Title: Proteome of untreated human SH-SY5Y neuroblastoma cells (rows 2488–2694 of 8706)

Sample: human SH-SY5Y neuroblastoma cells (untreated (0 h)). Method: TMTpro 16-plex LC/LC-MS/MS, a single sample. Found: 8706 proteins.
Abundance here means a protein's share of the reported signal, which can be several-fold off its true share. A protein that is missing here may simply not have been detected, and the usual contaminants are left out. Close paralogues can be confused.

- DRG1, Developmentally-regulated GTP-binding protein 1 [Q9Y295]	56 ppm
- DYNLRB1, Dynein light chain roadblock-type 1 [Q9NP97]	56 ppm
- CTSD, Cathepsin D [P07339]	56 ppm
- HLTF, Helicase-like transcription factor [Q14527]	56 ppm
- TLK2, Serine/threonine-protein kinase tousled-like 2 [Q86UE8]	56 ppm
- HSPA14, Heat shock 70 kDa protein 14 [Q0VDF9]	56 ppm
- DERA, Deoxyribose-phosphate aldolase [Q9Y315]	56 ppm
- UBE2H, Ubiquitin-conjugating enzyme E2 H [P62256]	56 ppm
- GGPS1, Geranylgeranyl pyrophosphate synthase [O95749]	56 ppm
- LEMD2, LEM domain-containing protein 2 [Q8NC56]	56 ppm
- MPHOSPH6, M-phase phosphoprotein 6 [Q99547]	56 ppm
- NUP54, Nucleoporin p54 [Q7Z3B4]	56 ppm
- TFAP2B, Transcription factor AP-2-beta [Q92481]	56 ppm
- ZNF462, Zinc finger protein 462 [Q96JM2]	56 ppm
- PI4K2A, Phosphatidylinositol 4-kinase type 2-alpha [Q9BTU6]	56 ppm
- AKAP8, A-kinase anchor protein 8 [O43823]	56 ppm
- MRPS30, Large ribosomal subunit protein mL65 [Q9NP92]	56 ppm
- FKBP10, Peptidyl-prolyl cis-trans isomerase FKBP10 [Q96AY3]	56 ppm
- YTHDC1, YTH domain-containing protein 1 [Q96MU7]	56 ppm
- GSE1, Genetic suppressor element 1 [Q14687]	56 ppm
- YTHDC1_69215569_760aa	56 ppm
- VPS13C, Intermembrane lipid transfer protein VPS13C [Q709C8]	55 ppm
- CHMP1B, Charged multivesicular body protein 1b [Q7LBR1]	55 ppm
- PRKAR1A, cAMP-dependent protein kinase type I-alpha regulatory subunit [P10644]	55 ppm
- FAM91A1, Protein FAM91A1 [Q658Y4]	55 ppm
- FECH, Ferrochelatase, mitochondrial [P22830]	55 ppm
- AK3, GTP:AMP phosphotransferase AK3, mitochondrial [Q9UIJ7]	55 ppm
- EXOC8, Exocyst complex component 8 [Q8IYI6]	55 ppm
- RAB3GAP2, Rab3 GTPase-activating protein non-catalytic subunit [Q9H2M9]	55 ppm
- CISD3, CDGSH iron-sulfur domain-containing protein 3, mitochondrial [P0C7P0]	55 ppm
- PNO1, RNA-binding protein PNO1 [Q9NRX1]	55 ppm
- ARB2A, Cotranscriptional regulator ARB2A [Q8WUF8]	55 ppm
- FN3K, Fructosamine-3-kinase [Q9H479]	55 ppm
- FUNDC2, FUN14 domain-containing protein 2 [Q9BWH2]	55 ppm
- CHLSN, Protein cholesin [Q9BRJ6]	55 ppm
- CCNL1, Cyclin-L1 [Q9UK58]	55 ppm
- COL22A1, Collagen alpha-1(XXII) chain [Q8NFW1]	55 ppm
- NBN, Nibrin [O60934]	55 ppm
- RTF1, RNA polymerase-associated protein RTF1 homolog [Q92541]	55 ppm
- GPT2, Alanine aminotransferase 2 [Q8TD30]	55 ppm
- ZMAT2, Zinc finger matrin-type protein 2 [Q96NC0]	55 ppm
- TRIM27, Zinc finger protein RFP [P14373]	55 ppm
- RPL36A, Large ribosomal subunit protein eL42 [P83881]	55 ppm
- OS9, Protein OS-9 [Q13438]	55 ppm
- S100A6, Protein S100-A6 [P06703]	55 ppm
- TRUB1, Pseudouridylate synthase TRUB1 [Q8WWH5]	55 ppm
- SPECC1L, Cytospin-A [Q69YQ0]	55 ppm
- DHPS, Deoxyhypusine synthase [P49366]	55 ppm
- ARRB2, Beta-arrestin-2 [P32121]	55 ppm
- SLC7A5, Large neutral amino acids transporter small subunit 1 [Q01650]	55 ppm
- ESF1, ESF1 homolog [Q9H501]	55 ppm
- CDK12, Cyclin-dependent kinase 12 [Q9NYV4]	55 ppm
- BAZ1A, Bromodomain adjacent to zinc finger domain protein 1A [Q9NRL2]	55 ppm
- CASC3, Protein CASC3 [O15234]	55 ppm
- RRP15, RRP15-like protein [Q9Y3B9]	55 ppm
- PRR12, Proline-rich protein 12 [Q9ULL5]	55 ppm
- TXLNA, Alpha-taxilin [P40222]	55 ppm
- THNSL1, Threonine synthase-like 1 [Q8IYQ7]	55 ppm
- PALM2AKAP2, PALM2-AKAP2 fusion protein [Q9Y2D5]	55 ppm
- MAIP1, m-AAA protease-interacting protein 1, mitochondrial [Q8WWC4]	54 ppm
- EFCAB6, EF-hand calcium-binding domain-containing protein 6 [Q5THR3]	54 ppm
- RFC5, Replication factor C subunit 5 [P40937]	54 ppm
- G3BP2, Ras GTPase-activating protein-binding protein 2 [Q9UN86]	54 ppm
- P4HA2, Prolyl 4-hydroxylase subunit alpha-2 [O15460]	54 ppm
- COX7A2, Cytochrome c oxidase subunit 7A2, mitochondrial [P14406]	54 ppm
- CCNK, Cyclin-K [O75909]	54 ppm
- BRAF, Serine/threonine-protein kinase B-raf [P15056]	54 ppm
- NIPSNAP1, Protein NipSnap homolog 1 [Q9BPW8]	54 ppm
- PPAT, Amidophosphoribosyltransferase [Q06203]	54 ppm
- INTS13, Integrator complex subunit 13 [Q9NVM9]	54 ppm
- ANKFY1, Rabankyrin-5 [Q9P2R3]	54 ppm
- TNKS1BP1, 182 kDa tankyrase-1-binding protein [Q9C0C2]	54 ppm
- FXN, Frataxin, mitochondrial [Q16595]	54 ppm
- GOLGA4, Golgin subfamily A member 4 [Q13439]	54 ppm
- PLEKHO1, Pleckstrin homology domain-containing family O member 1 [Q53GL0]	54 ppm
- YY1, Transcriptional repressor protein YY1 [P25490]	54 ppm
- DDX31, ATP-dependent DNA helicase DDX31 [Q9H8H2]	54 ppm
- SLC25A11, Mitochondrial 2-oxoglutarate/malate carrier protein [Q02978]	54 ppm
- SNX3, Sorting nexin-3 [O60493]	54 ppm
- SPATA31H1, Spermatogenesis-associated protein 31H1 [Q68DN1]	54 ppm
- BROX, BRO1 domain-containing protein BROX [Q5VW32]	54 ppm
- SREK1, Splicing regulatory glutamine/lysine-rich protein 1 [Q8WXA9]	54 ppm
- TRMT1L, tRNA (guanine(27)-N(2))-dimethyltransferase [Q7Z2T5]	54 ppm
- HAUS2, HAUS augmin-like complex subunit 2 [Q9NVX0]	54 ppm
- NDUFA9, NADH dehydrogenase [ubiquinone] 1 alpha subcomplex subunit 9, mitochondrial [Q16795]	54 ppm
- H6QX63, Hepatocellular carcinoma related protein 2	53 ppm
- ERAL1, GTPase Era, mitochondrial [O75616]	53 ppm
- THOC6, THO complex subunit 6 [Q86W42]	53 ppm
- FOXRED1, FAD-dependent oxidoreductase domain-containing protein 1 [Q96CU9]	53 ppm
- SEC62, Translocation protein SEC62 [Q99442]	53 ppm
- ARHGEF40, Rho guanine nucleotide exchange factor 40 [Q8TER5]	53 ppm
- C2orf16, SPATA31 subfamily H member 1 [C9JG08]	53 ppm
- ATP11C, Phospholipid-transporting ATPase IG [Q8NB49]	53 ppm
- PAXX, Protein PAXX [Q9BUH6]	53 ppm
- TRIM29, Tripartite motif-containing protein 29 [Q14134]	53 ppm
- DHTKD1, 2-oxoadipate dehydrogenase complex component E1 [Q96HY7]	53 ppm
- CCDC66, Coiled-coil domain-containing protein 66 [A2RUB6]	53 ppm
- SMARCD2, SWI/SNF-related matrix-associated actin-dependent regulator of chromatin subfamily D member 2 [Q92925]	53 ppm
- KDM1B, Lysine-specific histone demethylase 2 [Q8NB78]	53 ppm
- FADS2, Acyl-CoA 6-desaturase [O95864]	53 ppm
- ZNF592, Zinc finger protein 592 [Q92610]	53 ppm
- IGSF3, Immunoglobulin superfamily member 3 [O75054]	53 ppm
- B7Z6H4, DNA-directed RNA polymerase subunit	53 ppm
- CMC2, COX assembly mitochondrial protein 2 homolog [Q9NRP2]	53 ppm
- ZC3HAV1, Zinc finger CCCH-type antiviral protein 1 [C9J6P4]	53 ppm
- UBA3, NEDD8-activating enzyme E1 catalytic subunit [Q8TBC4]	53 ppm
- EXOC3, Exocyst complex component 3 [O60645]	53 ppm
- UBLCP1, Ubiquitin-like domain-containing CTD phosphatase 1 [Q8WVY7]	53 ppm
- B4DXB9, Seryl-tRNA synthetase	53 ppm
- WIPI2, WD repeat domain phosphoinositide-interacting protein 2 [Q9Y4P8]	53 ppm
- SEC13, Protein SEC13 homolog [P55735]	53 ppm
- SARS2, Serine--tRNA ligase, mitochondrial [Q9NP81]	53 ppm
- CHEK1, Serine/threonine-protein kinase Chk1 [O14757]	53 ppm
- ARHGAP17, Rho GTPase-activating protein 17 [Q68EM7]	53 ppm
- POLD3, DNA polymerase delta subunit 3 [Q15054]	53 ppm
- UBE4A, Ubiquitin conjugation factor E4 A [Q14139]	53 ppm
- PHF14, PHD finger protein 14 [O94880]	53 ppm
- I1SRC5, UBE2L3/KRAS fusion protein	53 ppm
- UBQLN4, Ubiquilin-4 [Q9NRR5]	53 ppm
- SBNO1, Protein strawberry notch homolog 1 [A3KN83]	53 ppm
- ARL8A, ADP-ribosylation factor-like protein 8A [Q96BM9]	53 ppm
- Q59EC6, RING-type E3 ubiquitin transferase	53 ppm
- COLEC11, Collectin-11 [Q9BWP8]	53 ppm
- EPB41, Protein 4.1 [P11171]	53 ppm
- KDM5B, Lysine-specific demethylase 5B [Q9UGL1]	53 ppm
- DBR1, Lariat debranching enzyme [Q9UK59]	52 ppm
- VPS26A, Vacuolar protein sorting-associated protein 26A [O75436]	52 ppm
- SEPHS1, Selenide, water dikinase 1 [P49903]	52 ppm
- PLIN3, Perilipin-3 [O60664]	52 ppm
- LGALS3BP, Galectin-3-binding protein [Q08380]	52 ppm
- BAX, Apoptosis regulator BAX [Q07812]	52 ppm
- GNL2, Nucleolar GTP-binding protein 2 [Q13823]	52 ppm
- CDKL5, Cyclin-dependent kinase-like 5 [O76039]	52 ppm
- SAP30, Histone deacetylase complex subunit SAP30 [O75446]	52 ppm
- Q6ZP32, cDNA FLJ26613 fis, clone MPB05565, highly similar to Serine/threonine protein phosphatase 2A, 55 kDa regulatory subunit B, alpha isoform	52 ppm
- TACO1, Translational activator of cytochrome c oxidase 1 [Q9BSH4]	52 ppm
- BLMH, Bleomycin hydrolase [Q13867]	52 ppm
- SHOC2, Leucine-rich repeat protein SHOC-2 [Q9UQ13]	52 ppm
- SNAP25, Synaptosomal-associated protein 25 [P60880]	52 ppm
- DMAC2L, ATP synthase subunit s, mitochondrial [Q99766]	52 ppm
- HEXA, Beta-hexosaminidase subunit alpha [P06865]	52 ppm
- Q6ZNF7, cDNA FLJ16146 fis, clone BRAMY2040159, highly similar to Homo sapiens MRIP-1 mRNA	52 ppm
- S100A11, Protein S100-A11 [P31949]	52 ppm
- SNAP29, Synaptosomal-associated protein 29 [O95721]	52 ppm
- FKBP5, Peptidyl-prolyl cis-trans isomerase FKBP5 [Q13451]	52 ppm
- ACSS2, Acetyl-coenzyme A synthetase, cytoplasmic [Q9NR19]	52 ppm
- MRPS17, Small ribosomal subunit protein uS17m [Q9Y2R5]	52 ppm
- RPL35, Large ribosomal subunit protein uL29 [P42766]	52 ppm
- GIT1, ARF GTPase-activating protein GIT1 [Q9Y2X7]	52 ppm
- GRSF1, G-rich sequence factor 1 [Q12849]	52 ppm
- Q59F12, Band 4.1	52 ppm
- COG5, Conserved oligomeric Golgi complex subunit 5 [Q9UP83]	52 ppm
- VRK1, Serine/threonine-protein kinase VRK1 [Q99986]	52 ppm
- UBE3A, Ubiquitin-protein ligase E3A [Q05086]	52 ppm
- UHRF1, E3 ubiquitin-protein ligase UHRF1 [Q96T88]	52 ppm
- IKBKG, NF-kappa-B essential modulator [Q9Y6K9]	51 ppm
- MBLAC2, Acyl-coenzyme A thioesterase MBLAC2 [Q68D91]	51 ppm
- RPS27L, Ribosomal protein eS27-like [Q71UM5]	51 ppm
- ABCF3, ATP-binding cassette sub-family F member 3 [Q9NUQ8]	51 ppm
- VPS18, Vacuolar protein sorting-associated protein 18 homolog [Q9P253]	51 ppm
- HMOX2, Heme oxygenase 2 [P30519]	51 ppm
- DNTTIP2, Deoxynucleotidyltransferase terminal-interacting protein 2 [Q5QJE6]	51 ppm
- TMEM214, Transmembrane protein 214 [Q6NUQ4]	51 ppm
- ESYT1, Extended synaptotagmin-1 [Q9BSJ8]	51 ppm
- SLC27A4, Long-chain fatty acid transport protein 4 [Q6P1M0]	51 ppm
- SLC1A5, Neutral amino acid transporter B(0) [Q15758]	51 ppm
- EIF2B4, Translation initiation factor eIF2B subunit delta [Q9UI10]	51 ppm
- Q59ES3, Amino acid transporter	51 ppm
- SCAF8, SR-related and CTD-associated factor 8 [Q9UPN6]	51 ppm
- VPS50, Syndetin [Q96JG6]	51 ppm
- PCCB, Propionyl-CoA carboxylase beta chain, mitochondrial [P05166]	51 ppm
- AGAP3, Arf-GAP with GTPase, ANK repeat and PH domain-containing protein 3 [Q96P47]	51 ppm
- SEH1L, Nucleoporin SEH1 [Q96EE3]	51 ppm
- DCTN5, Dynactin subunit 5 [Q9BTE1]	51 ppm
- RFC1, Replication factor C subunit 1 [P35251]	51 ppm
- KDM3B, Lysine-specific demethylase 3B [Q7LBC6]	51 ppm
- PEX19, Peroxisomal biogenesis factor 19 [P40855]	51 ppm
- MFAP1, Microfibrillar-associated protein 1 [P55081]	51 ppm
- LYPLA1, Acyl-protein thioesterase 1 [O75608]	51 ppm
- PDCD4, Programmed cell death protein 4 [Q53EL6]	51 ppm
- ESS2, Splicing factor ESS-2 homolog [Q96DF8]	51 ppm
- MAX, Protein max [P61244]	51 ppm
- MRPS2, Small ribosomal subunit protein uS2m [Q9Y399]	50 ppm
- DNAJA1, DnaJ homolog subfamily A member 1 [P31689]	50 ppm
- PREPL, Prolyl endopeptidase-like [Q4J6C6]	50 ppm
- BPNT1, 3'(2'),5'-bisphosphate nucleotidase 1 [O95861]	50 ppm
- DCAF1, DDB1- and CUL4-associated factor 1 [Q9Y4B6]	50 ppm
- PLXNA2, Plexin-A2 [O75051]	50 ppm
- INTS4, Integrator complex subunit 4 [Q96HW7]	50 ppm
- DHX36, ATP-dependent DNA/RNA helicase DHX36 [Q9H2U1]	50 ppm
- B3KSV9, cDNA FLJ37148 fis, clone BRACE2025333, highly similar to Homo sapiens Na+/H+ exchange regulatory co-factor (NHERF) mRNA	50 ppm
- ARAP1, Arf-GAP with Rho-GAP domain, ANK repeat and PH domain-containing protein 1 [Q96P48]	50 ppm
- WNK2, Serine/threonine-protein kinase WNK2 [Q9Y3S1]	50 ppm
- HOOK3, Protein Hook homolog 3 [Q86VS8]	50 ppm
- REPS1, RalBP1-associated Eps domain-containing protein 1 [Q96D71]	50 ppm
- CMSS1, Protein CMSS1 [Q9BQ75]	50 ppm
- USP4, Ubiquitin carboxyl-terminal hydrolase 4 [Q13107]	50 ppm
- SNX5, SNX5 protein [Q6P5V6]	50 ppm
- EIF2B5, Translation initiation factor eIF2B subunit epsilon [Q13144]	50 ppm
- CAAP1, Caspase activity and apoptosis inhibitor 1 [Q9H8G2]	50 ppm
- ATXN10, Ataxin-10 [Q9UBB4]	50 ppm
- PPOX, Protoporphyrinogen oxidase [P50336]	50 ppm
- SEC11C, Signal peptidase complex catalytic subunit SEC11C [Q9BY50]	50 ppm
- ZMYM4, Zinc finger MYM-type protein 4 [Q5VZL5]	50 ppm
- NME4, Nucleoside diphosphate kinase, mitochondrial [O00746]	50 ppm
- ARPIN, Arpin [Q7Z6K5]	50 ppm
- MAPK4, Mitogen-activated protein kinase 4 [P31152]	50 ppm